**UGD1 (UDP-glucose 6-dehydrogenase 1), Glycine max**

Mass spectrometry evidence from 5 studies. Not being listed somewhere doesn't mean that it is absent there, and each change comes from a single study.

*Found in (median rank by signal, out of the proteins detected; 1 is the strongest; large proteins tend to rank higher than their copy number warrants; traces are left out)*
leaf [rank 330 of 1800 (2 studies, 290 to 380)]
alternative protein food [rank 780 of 4300 (1 study)]
seed [rank 1200 of 3500 (1 study)]
tofu [rank 850 of 1300 (1 study)]